== SCFD1 (Uncharacterized protein) in Gallus gallus ==

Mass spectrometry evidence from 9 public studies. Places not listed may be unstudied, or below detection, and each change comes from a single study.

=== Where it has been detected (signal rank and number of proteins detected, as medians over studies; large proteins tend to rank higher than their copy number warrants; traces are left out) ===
midbrain  no. 740 of 5800 (1 study)
embryonic fibroblasts  no. 850 of 2300 (1 study)
DT40 cells  no. 1400 of 5100 (2 studies, 1000 to 1700)
chondrogenic micromass culture  no. 1700 of 5900 (1 study)
brain  no. 2100 of 6300 (1 study)
liver  no. 2100 of 5300 (1 study)
bursa of Fabricius (Gallus gallus with Reticuloendotheliosis virus)  no. 2700 of 5600 (1 study)

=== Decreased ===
chondrogenic micromass cultures from chicken embryonic limb bud chondroprogenitor cells | day 15 vs day 1 of chondrogenic culture | 1.8× (n=3)
chondrogenic micromass cultures from chicken embryonic limb bud chondroprogenitor cells | day 6 vs day 1 of chondrogenic culture | 1.7× (n=3)

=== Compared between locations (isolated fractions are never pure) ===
Gallus gallus embryo cells | migrasomes (collagen) vs cell body | 1.5× lower (n=3)
Gallus gallus embryo cells | migrasomes (trypsin) vs cell body | 1.6× lower (n=2)